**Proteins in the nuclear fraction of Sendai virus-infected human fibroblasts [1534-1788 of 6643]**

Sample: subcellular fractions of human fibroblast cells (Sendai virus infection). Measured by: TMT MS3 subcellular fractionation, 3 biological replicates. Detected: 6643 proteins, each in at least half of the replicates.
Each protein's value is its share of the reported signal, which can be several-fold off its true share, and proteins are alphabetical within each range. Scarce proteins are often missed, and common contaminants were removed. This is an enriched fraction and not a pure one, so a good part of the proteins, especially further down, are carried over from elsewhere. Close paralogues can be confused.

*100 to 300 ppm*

| Gene | Accession | Name | Usual location |
| --- | --- | --- | --- |
| AATF | Q9NY61 | Protein AATF | nucleus and nucleolus |
| ABHD12 | Q8N2K0 | Lysophosphatidylserine lipase ABHD12 | endoplasmic reticulum |
| ACACA | Q13085 | Acetyl-CoA carboxylase 1 | cytoplasm and cytosol |
| AHNAK2 | Q8IVF2 | Protein AHNAK2 | nucleus |
| AKAP17A | Q02040 | A-kinase anchor protein 17A | nucleus |
| AKAP8L | Q9ULX6 | A-kinase anchor protein 8-like | nucleus and pml body |
| AP1G1 | O43747 | AP-1 complex subunit gamma-1 | Golgi and cytoplasmic vesicle |
| ARHGAP17 | Q68EM7 | Rho GTPase-activating protein 17 | membrane and cytoplasm |
| ARID4B | Q4LE39 | AT-rich interactive domain-containing protein 4B | nucleus and cytoplasm |
| ASAP1 | Q9ULH1 | Arf-GAP with SH3 domain, ANK repeat and PH domain-containing protein 1 | cytoplasm and membrane |
| ATAD3A | Q9NVI7 | ATPase family AAA domain-containing protein 3A | mitochondrion |
| ATP5PF | P18859 | ATP synthase peripheral stalk subunit F6, mitochondrial | mitochondrion |
| ATP6V1A | P38606 | V-type proton ATPase catalytic subunit A | cytoplasm and cytosol |
| BASP1 | P80723 | Brain acid soluble protein 1 | cell membrane and cell projection |
| BCAS2 | O75934 | Pre-mRNA-splicing factor SPF27 | nucleus and nucleolus |
| BICD2 | Q8TD16 | Protein bicaudal D homolog 2 | Golgi and cytoplasm |
| BRCA1 | P38398 | Breast cancer type 1 susceptibility protein | nucleus and chromosome |
| BRD2 | P25440 | Bromodomain-containing protein 2 | nucleus and chromosome |
| BSG | P35613 | Basigin | melanosome and cell membrane |
| CAPN1 | P07384 | Calpain-1 catalytic subunit | cytoplasm and cell membrane |
| CAPZB | P47756 | F-actin-capping protein subunit beta | cytoplasm and cytoskeleton |
| CARMIL1 | Q5VZK9 | F-actin-uncapping protein LRRC16A | cytoplasm and cytoskeleton |
| CCDC86 | Q9H6F5 | Coiled-coil domain-containing protein 86 | nucleus and chromosome |
| CD99 | P14209 | CD99 antigen | membrane |
| CDC23 | Q9UJX2 | Cell division cycle protein 23 homolog |  |
| CELF1 | Q92879 | CUGBP Elav-like family member 1 | nucleus and cytoplasm |
| CHD1L | Q86WJ1 | Chromodomain-helicase-DNA-binding protein 1-like | nucleus and chromosome |
| CIC | Q96RK0 | Protein capicua homolog | nucleus |
| CKAP2 | Q8WWK9 | Cytoskeleton-associated protein 2 | cytoplasm and cytoskeleton |
| CLIP2 | Q9UDT6 | CAP-Gly domain-containing linker protein 2 | cytoplasm and cytoskeleton |
| CLPB | Q9H078 | Mitochondrial disaggregase | mitochondrion |
| COL11A1 | P12107 | Collagen alpha-1(XI) chain | secreted and extracellular space |
| CPSF3 | Q9UKF6 | Cleavage and polyadenylation specificity factor subunit 3 | nucleus |
| CPT1A | P50416 | Carnitine O-palmitoyltransferase 1, liver isoform | mitochondrion |
| CSRP2 | Q16527 | Cysteine and glycine-rich protein 2 | nucleus |
| CTDSPL2 | Q05D32 | CTD small phosphatase-like protein 2 |  |
| CUL2 | Q13617 | Cullin-2 | nucleus |
| CWC15 | Q9P013 | Spliceosome-associated protein CWC15 homolog | nucleus |
| CYB5R1 | Q9UHQ9 | NADH-cytochrome b5 reductase 1 | membrane |
| CYP51A1 | Q16850 | Lanosterol 14-alpha demethylase | endoplasmic reticulum and microsome membrane |
| DAG1 | Q14118 | Dystroglycan 1 | secreted and extracellular space |
| DCAF13 | Q9NV06 | DDB1- and CUL4-associated factor 13 | nucleus and nucleolus |
| DCTN2 | Q13561 | Dynactin subunit 2 | cytoplasm and cytoskeleton |
| DDX31 | Q9H8H2 | ATP-dependent DNA helicase DDX31 | nucleus and nucleolus |
| DDX49 | Q9Y6V7 | Probable ATP-dependent RNA helicase DDX49 | nucleus and nucleolus |
| DHX33 | Q9H6R0 | ATP-dependent RNA helicase DHX33 | nucleus and nucleolus |
| DHX37 | Q8IY37 | Probable ATP-dependent RNA helicase DHX37 | nucleus and nucleolus |
| DLG1 | Q12959 | Disks large homolog 1 | cell membrane and basolateral cell membrane |
| DNAJA1 | P31689 | DnaJ homolog subfamily A member 1 | membrane and cytoplasm |
| DNAJC11 | Q9NVH1 | DnaJ homolog subfamily C member 11 | mitochondrion |
| DNAJC7 | Q99615 | DnaJ homolog subfamily C member 7 | cytoplasm and nucleus |
| DNM1L | O00429 | Dynamin-1-like protein | cytoplasm and cytosol |
| EDC4 | Q6P2E9 | Enhancer of mRNA-decapping protein 4 | cytoplasm and p-body |
| EEFSEC | P57772 | Selenocysteine-specific elongation factor | cytoplasm and nucleus |
| EHD3 | Q9NZN3 | EH domain-containing protein 3 | recycling endosome membrane and cell membrane |
| EIF3J | O75822 | Eukaryotic translation initiation factor 3 subunit J | cytoplasm |
| EIF5 | P55010 | Eukaryotic translation initiation factor 5 | cytoplasm |
| ELMO2 | Q96JJ3 | Engulfment and cell motility protein 2 | cytoplasm and cytosol |
| EP300 | Q09472 | Histone acetyltransferase p300 | cytoplasm and nucleus |
| EPHX1 | P07099 | Epoxide hydrolase 1 | microsome membrane and endoplasmic reticulum |
| EPPK1 | P58107 | Epiplakin | cytoplasm and cytoskeleton |
| ERAP2 | Q6P179 | Endoplasmic reticulum aminopeptidase 2 | endoplasmic reticulum |
| ERCC2 | P18074 | General transcription and DNA repair factor IIH helicase subunit XPD | nucleus and cytoplasm |
| ERCC3 | P19447 | General transcription and DNA repair factor IIH helicase/translocase subunit XPB | nucleus |
| EXOC5 | O00471 | Exocyst complex component 5 | cytoplasm and midbody |
| EXOSC2 | Q13868 | Exosome complex component RRP4 | cytoplasm and nucleus |
| FAF2 | Q96CS3 | FAS-associated factor 2 | cytoplasm and lipid droplet |
| FAM98B | Q52LJ0 | Protein FAM98B | nucleus and cytoplasm |
| FARSA | Q9Y285 | Phenylalanine--tRNA ligase alpha subunit | cytoplasm |
| FBLN1 | P23142 | Fibulin-1 | secreted and extracellular space |
| FBXO38 | Q6PIJ6 | F-box only protein 38 | cytoplasm and cytosol |
| FDXR | P22570 | NADPH:adrenodoxin oxidoreductase, mitochondrial | mitochondrion |
| FKBP3 | Q00688 | Peptidyl-prolyl cis-trans isomerase FKBP3 | nucleus |
| FRG1 | Q14331 | Protein FRG1 | nucleus and cajal body |
| FYTTD1 | Q96QD9 | UAP56-interacting factor | nucleus and nucleoplasm |
| GABPA | Q06546 | GA-binding protein alpha chain | nucleus |
| GATAD2B | Q8WXI9 | Transcriptional repressor p66-beta | nucleus and chromosome |
| GNAS | Q5JWF2 | Guanine nucleotide-binding protein G(s) subunit alpha isoforms XLas | cell membrane and apical cell membrane |
| GTF2B | Q00403 | Transcription initiation factor IIB | nucleus and chromosome |
| H6PD | O95479 | GDH/6PGL endoplasmic bifunctional protein | endoplasmic reticulum |
| HELZ2 | Q9BYK8 | 3'-5' exoribonuclease HELZ2 | cytoplasm |
| HERC4 | Q5GLZ8 | Probable E3 ubiquitin-protein ligase HERC4 | cytoplasm and cytosol |
| HMMR | O75330 | Hyaluronan mediated motility receptor | cell surface and cytoplasm |
| HNRNPH2 | P55795 | Heterogeneous nuclear ribonucleoprotein H2 | nucleus and nucleoplasm |
| HSD17B12 | Q53GQ0 | Very-long-chain 3-oxoacyl-CoA reductase | endoplasmic reticulum |
| HSPA13 | P48723 | Heat shock 70 kDa protein 13 | microsome and endoplasmic reticulum |
| IDE | P14735 | Insulin-degrading enzyme | cytoplasm and cytosol |
| IDH3B | O43837 | Isocitrate dehydrogenase [NAD] subunit beta, mitochondrial | mitochondrion |
| IFIH1 | Q9BYX4 | Interferon-induced helicase C domain-containing protein 1 | cytoplasm and nucleus |
| IL6ST | P40189 | Interleukin-6 receptor subunit beta | cell membrane and secreted |
| INTS13 | Q9NVM9 | Integrator complex subunit 13 | nucleus and cytoplasm |
| INTS9 | Q9NV88 | Integrator complex subunit 9 | nucleus and cytoplasm |
| IPO7 | O95373 | Importin-7 | cytoplasm and nucleus |
| ITGA4 | P13612 | Integrin alpha-4 | membrane |
| ITGA6 | P23229 | Integrin alpha-6 | cell membrane |
| ITSN2 | Q9NZM3 | Intersectin-2 | cytoplasm |
| JAK1 | P23458 | Tyrosine-protein kinase JAK1 | endomembrane system |
| KIF11 | P52732 | Kinesin-like protein KIF11 | cytoplasm and cytoskeleton |
| KIF2A | O00139 | Kinesin-like protein KIF2A | cytoplasm and cytoskeleton |
| KPNA1 | P52294 | Importin subunit alpha-5 | cytoplasm and nucleus |
| LACTB | P83111 | Serine beta-lactamase-like protein LACTB, mitochondrial | mitochondrion |
| LAP3 | P28838 | Cytosol aminopeptidase | cytoplasm |
| LARP4 | Q71RC2 | La-related protein 4 | cytoplasm and stress granule |
| LEMD2 | Q8NC56 | LEM domain-containing protein 2 | nucleus and cytoplasm |
| LGALS3 | P17931 | Galectin-3 | cytoplasm and nucleus |
| LIMCH1 | Q9UPQ0 | LIM and calponin homology domains-containing protein 1 | cytoplasm and cytoskeleton |
| LSG1 | Q9H089 | Large subunit GTPase 1 homolog | cytoplasm and endoplasmic reticulum |
| LUM | P51884 | Lumican | secreted and extracellular space |
| MAGOHB | Q96A72 | Protein mago nashi homolog 2 | nucleus |
| MARS1 | P56192 | Methionine--tRNA ligase, cytoplasmic | cytoplasm and cytosol |
| MBD1 | Q9UIS9 | Methyl-CpG-binding domain protein 1 | nucleus and chromosome |
| MCU | Q8NE86 | Calcium uniporter protein, mitochondrial | mitochondrion |
| MED15 | Q96RN5 | Mediator of RNA polymerase II transcription subunit 15 | cytoplasm and nucleus |
| MED24 | O75448 | Mediator of RNA polymerase II transcription subunit 24 | nucleus |
| MFN2 | O95140 | Mitofusin-2 | mitochondrion |
| MICAL2 | O94851 | [F-actin]-monooxygenase MICAL2 | nucleus and cytoplasm |
| MKLN1 | Q9UL63 | Muskelin | cytoplasm and cytosol |
| MORF4L1 | Q9UBU8 | Mortality factor 4-like protein 1 | nucleus |
| MPHOSPH6 | Q99547 | M-phase phosphoprotein 6 | nucleus and nucleolus |
| MPHOSPH8 | Q99549 | M-phase phosphoprotein 8 | nucleus and chromosome |
| MRPL15 | Q9P015 | Large ribosomal subunit protein uL15m | mitochondrion |
| MRPL44 | Q9H9J2 | Large ribosomal subunit protein mL44 | mitochondrion |
| MRPS7 | Q9Y2R9 | Small ribosomal subunit protein uS7m | mitochondrion |
| MTCL1 | Q9Y4B5 | Microtubule cross-linking factor 1 | lateral cell membrane and apical cell membrane |
| MTCL2 | O94964 | Microtubule cross-linking factor 2 | cytoplasm and cytoskeleton |
| MTOR | P42345 | Serine/threonine-protein kinase mTOR | lysosome and endoplasmic reticulum |
| MYO1E | Q12965 | Unconventional myosin-Ie | cytoplasm and cytoskeleton |
| MYO9B | Q13459 | Unconventional myosin-IXb | cytoplasm and cell cortex |
| NACA | E9PAV3 | Nascent polypeptide-associated complex subunit alpha, muscle-specific form | cytoplasm and nucleus |
| NAMPT | P43490 | Nicotinamide phosphoribosyltransferase | nucleus and cytoplasm |
| NAV1 | Q8NEY1 | Neuron navigator 1 | cytoplasm and cytoskeleton |
| NDC1 | Q9BTX1 | Nucleoporin NDC1 | nucleus and nuclear pore complex |
| NDUFS2 | O75306 | NADH dehydrogenase [ubiquinone] iron-sulfur protein 2, mitochondrial | mitochondrion |
| NDUFV2 | P19404 | NADH dehydrogenase [ubiquinone] flavoprotein 2, mitochondrial | mitochondrion |
| NEK7 | Q8TDX7 | Serine/threonine-protein kinase Nek7 | nucleus and cytoplasm |
| NELFCD | Q8IXH7 | Negative elongation factor C/D | nucleus |
| NF2 | P35240 | Merlin | cell projection and filopodium membrane |
| NFAT5 | O94916 | Nuclear factor of activated T-cells 5 | nucleus and cytoplasm |
| NFXL1 | Q6ZNB6 | NF-X1-type zinc finger protein NFXL1 | membrane |
| NHERF2 | Q15599 | Na(+)/H(+) exchange regulatory cofactor NHE-RF2 | endomembrane system and nucleus |
| NIP7 | Q9Y221 | 60S ribosome subunit biogenesis protein NIP7 homolog | nucleus and nucleolus |
| NIPSNAP3A | Q9UFN0 | Protein NipSnap homolog 3A | cytoplasm and cytosol |
| NOL10 | Q9BSC4 | Nucleolar protein 10 | nucleus and nucleolus |
| NOL9 | Q5SY16 | Polynucleotide 5'-hydroxyl-kinase NOL9 | nucleus and nucleolus |
| NUP35 | Q8NFH5 | Nucleoporin NUP35 | nucleus and nuclear pore complex |
| OAS3 | Q9Y6K5 | 2'-5'-oligoadenylate synthase 3 | cytoplasm and nucleus |
| OASL | Q15646 | 2'-5'-oligoadenylate synthase-like protein | nucleus and nucleolus |
| OS9 | Q13438 | Protein OS-9 | endoplasmic reticulum |
| PAK1IP1 | Q9NWT1 | p21-activated protein kinase-interacting protein 1 | nucleus and nucleolus |
| PAXBP1 | Q9Y5B6 | PAX3- and PAX7-binding protein 1 | nucleus |
| PC | P11498 | Pyruvate carboxylase, mitochondrial | mitochondrion |
| PCM1 | Q15154 | Pericentriolar material 1 protein | cytoplasm and cytoskeleton |
| PCYOX1 | Q9UHG3 | Prenylcysteine oxidase 1 | lysosome |
| PDPR | Q8NCN5 | Pyruvate dehydrogenase phosphatase regulatory subunit, mitochondrial | mitochondrion |
| PELP1 | Q8IZL8 | Proline-, glutamic acid- and leucine-rich protein 1 | nucleus and nucleolus |
| PHF6 | Q8IWS0 | PHD finger protein 6 | nucleus and nucleolus |
| PLAA | Q9Y263 | Phospholipase A-2-activating protein | nucleus and cytoplasm |
| PMPCA | Q10713 | Mitochondrial-processing peptidase subunit alpha | mitochondrion |
| PMPCB | O75439 | Mitochondrial-processing peptidase subunit beta | mitochondrion |
| PNKP | Q96T60 | Bifunctional polynucleotide phosphatase/kinase | nucleus and chromosome |
| PNO1 | Q9NRX1 | RNA-binding protein PNO1 | nucleus and nucleolus |
| POFUT1 | Q9H488 | GDP-fucose protein O-fucosyltransferase 1 | endoplasmic reticulum |
| POLR1B | Q9H9Y6 | DNA-directed RNA polymerase I subunit RPA2 | nucleus and nucleolus |
| POLR1E | Q9GZS1 | DNA-directed RNA polymerase I subunit RPA49 | nucleus and nucleolus |
| POLR1G | O15446 | DNA-directed RNA polymerase I subunit RPA34 | nucleus and nucleolus |
| PON2 | Q15165 | Serum paraoxonase/arylesterase 2 | membrane |
| PPFIA1 | Q13136 | Liprin-alpha-1 | cytoplasm and cell cortex |
| PPIH | O43447 | Peptidyl-prolyl cis-trans isomerase H | nucleus and cytoplasm |
| PPP1R9B | Q96SB3 | Neurabin-2 | cytoplasm and cytoskeleton |
| PPP4R2 | Q9NY27 | Serine/threonine-protein phosphatase 4 regulatory subunit 2 | cytoplasm and cytoskeleton |
| PRDX2 | P32119 | Peroxiredoxin-2 | cytoplasm |
| PRDX5 | P30044 | Peroxiredoxin-5, mitochondrial | mitochondrion and cytoplasm |
| PSMB1 | P20618 | Proteasome subunit beta type-1 | cytoplasm and nucleus |
| PSMD6 | Q15008 | 26S proteasome non-ATPase regulatory subunit 6 |  |
| PUS7 | Q96PZ0 | Pseudouridylate synthase 7 homolog | nucleus |
| PYCR1 | P32322 | Pyrroline-5-carboxylate reductase 1, mitochondrial | mitochondrion |
| RAB11B | Q15907 | Ras-related protein Rab-11B | recycling endosome membrane and cytoplasmic vesicle |
| RAB11FIP5 | Q9BXF6 | Rab11 family-interacting protein 5 | cytoplasm and recycling endosome membrane |
| RAC1 | P63000 | Ras-related C3 botulinum toxin substrate 1 | cell membrane and melanosome |
| RANBP3 | Q9H6Z4 | Ran-binding protein 3 | cytoplasm and nucleus |
| RAP1A | P62834 | Ras-related protein Rap-1A | cell membrane and cytoplasm |
| RBM15B | Q8NDT2 | Putative RNA-binding protein 15B | nucleus and nucleoplasm |
| RBM22 | Q9NW64 | Pre-mRNA-splicing factor RBM22 | nucleus and cytoplasm |
| RCL1 | Q9Y2P8 | RNA 3'-terminal phosphate cyclase-like protein | nucleus and nucleolus |
| RCOR3 | Q9P2K3 | REST corepressor 3 | nucleus |
| RHOA | P61586 | Transforming protein RhoA | cell membrane and cytoplasm |
| RPF2 | Q9H7B2 | Ribosome production factor 2 homolog | nucleus and nucleolus |
| RPL27 | P61353 | Large ribosomal subunit protein eL27 | cytoplasm and cytosol |
| RPL28 | P46779 | Large ribosomal subunit protein eL28 | cytoplasm |
| RPL36 | Q9Y3U8 | Large ribosomal subunit protein eL36 | cytoplasm and cytosol |
| RPS28 | P62857 | Small ribosomal subunit protein eS28 | cytoplasm and cytosol |
| RRAS | P10301 | Ras-related protein R-Ras | cell membrane |
| RRM1 | P23921 | Ribonucleoside-diphosphate reductase large subunit | cytoplasm |
| RRP8 | O43159 | Ribosomal RNA-processing protein 8 | nucleus and nucleolus |
| RRP9 | O43818 | U3 small nucleolar RNA-interacting protein 2 | nucleus and nucleolus |
| RSBN1L | Q6PCB5 | Lysine-specific demethylase RSBN1L | nucleus |
| RTF1 | Q92541 | RNA polymerase-associated protein RTF1 homolog | nucleus and nucleoplasm |
| RTN3 | O95197 | Reticulon-3 | endoplasmic reticulum and Golgi |
| SARS1 | P49591 | Serine--tRNA ligase, cytoplasmic | cytoplasm and nucleus |
| SBDS | Q9Y3A5 | Ribosome maturation protein SBDS | cytoplasm and nucleus |
| SERPINE1 | P05121 | Plasminogen activator inhibitor 1 | secreted |
| SETD3 | Q86TU7 | Actin-histidine N-methyltransferase | cytoplasm and nucleus |
| SFXN1 | Q9H9B4 | Sideroflexin-1 | mitochondrion |
| SFXN3 | Q9BWM7 | Sideroflexin-3 | mitochondrion |
| SH3KBP1 | Q96B97 | SH3 domain-containing kinase-binding protein 1 | cytoplasm and cytoskeleton |
| SKP1 | P63208 | S-phase kinase-associated protein 1 |  |
| SLC25A1 | P53007 | Tricarboxylate transport protein, mitochondrial | mitochondrion |
| SLC25A13 | Q9UJS0 | Electrogenic aspartate/glutamate antiporter SLC25A13, mitochondrial | mitochondrion |
| SLFN11 | Q7Z7L1 | Schlafen family member 11 | nucleus and chromosome |
| SMG1 | Q96Q15 | Serine/threonine-protein kinase SMG1 | nucleus and cytoplasm |
| SP100 | P23497 | Nuclear autoantigen Sp-100 | nucleus and pml body |
| SPAG9 | O60271 | C-Jun-amino-terminal kinase-interacting protein 4 | cytoplasm and perinuclear region |
| SRFBP1 | Q8NEF9 | Serum response factor-binding protein 1 | cytoplasm and perinuclear region |
| STK3 | Q13188 | Serine/threonine-protein kinase 3 | cytoplasm and nucleus |
| STRAP | Q9Y3F4 | Serine-threonine kinase receptor-associated protein | cytoplasm and nucleus |
| STXBP1 | P61764 | Syntaxin-binding protein 1 | cytoplasm and cytosol |
| SUCLG1 | P53597 | Succinate--CoA ligase [ADP/GDP-forming] subunit alpha, mitochondrial | mitochondrion |
| SWAP70 | Q9UH65 | Switch-associated protein 70 | cytoplasm and cell membrane |
| SYNPO | Q8N3V7 | Synaptopodin | cytoplasm and cytoskeleton |
| TAF6 | P49848 | Transcription initiation factor TFIID subunit 6 | nucleus |
| THOC3 | Q96J01 | THO complex subunit 3 | nucleus |
| TLE4 | Q04727 | Transducin-like enhancer protein 4 | nucleus |
| TMOD3 | Q9NYL9 | Tropomodulin-3 | cytoplasm and cytoskeleton |
| TMX1 | Q9H3N1 | Thioredoxin-related transmembrane protein 1 | endoplasmic reticulum and mitochondrion |
| TNFAIP2 | Q03169 | Tumor necrosis factor alpha-induced protein 2 |  |
| TOMM40 | O96008 | Mitochondrial import receptor subunit TOM40 homolog | mitochondrion |
| TOX4 | O94842 | TOX high mobility group box family member 4 | nucleus and chromosome |
| TPP2 | P29144 | Tripeptidyl-peptidase 2 | cytoplasm and nucleus |
| TRIM24 | O15164 | Transcription intermediary factor 1-alpha | nucleus and cytoplasm |
| TRMT1L | Q7Z2T5 | tRNA (guanine(27)-N(2))-dimethyltransferase | nucleus and nucleolus |
| TXNDC12 | O95881 | Thioredoxin domain-containing protein 12 | endoplasmic reticulum |
| TXNL1 | O43396 | Thioredoxin-like protein 1 | cytoplasm and nucleus |
| UBE2I | P63279 | SUMO-conjugating enzyme UBC9 | nucleus and cytoplasm |
| UGGT2 | Q9NYU1 | UDP-glucose:glycoprotein glucosyltransferase 2 | endoplasmic reticulum |
| UNC45A | Q9H3U1 | Protein unc-45 homolog A | cytoplasm and perinuclear region |
| UPF2 | Q9HAU5 | Regulator of nonsense transcripts 2 | cytoplasm and perinuclear region |
| USO1 | O60763 | General vesicular transport factor p115 | cytoplasm and cytosol |
| VAPB | O95292 | Vesicle-associated membrane protein-associated protein B/C | endoplasmic reticulum |
| VCPIP1 | Q96JH7 | Deubiquitinating protein VCPIP1 | nucleus and cytoplasm |
| VPS13C | Q709C8 | Intermembrane lipid transfer protein VPS13C | mitochondrion and lipid droplet |
| VPS53 | Q5VIR6 | Vacuolar protein sorting-associated protein 53 homolog | Golgi and endosome membrane |
| VWA8 | A3KMH1 | von Willebrand factor A domain-containing protein 8 | mitochondrion and peroxisome |
| WASHC5 | Q12768 | WASH complex subunit 5 | cytoplasm and cytosol |
| WDR26 | Q9H7D7 | WD repeat-containing protein 26 | cytoplasm and nucleus |
| WDR5 | P61964 | WD repeat-containing protein 5 | nucleus |
| WDR70 | Q9NW82 | WD repeat-containing protein 70 |  |
| WDR74 | Q6RFH5 | WD repeat-containing protein 74 | nucleus and nucleolus |
| WNT5A | P41221 | Protein Wnt-5a | secreted and extracellular space |
| XRCC1 | P18887 | DNA repair protein XRCC1 | nucleus and chromosome |
| YBX3 | P16989 | Y-box-binding protein 3 | cytoplasm and nucleus |
| YME1L1 | Q96TA2 | ATP-dependent zinc metalloprotease YME1L1 | mitochondrion |
| YTHDF3 | Q7Z739 | YTH domain-containing family protein 3 | cytoplasm and cytosol |
| YY1 | P25490 | Transcriptional repressor protein YY1 | nucleus |
| ZEB2 | O60315 | Zinc finger E-box-binding homeobox 2 | nucleus and chromosome |
| ZNF217 | O75362 | Zinc finger protein 217 | nucleus |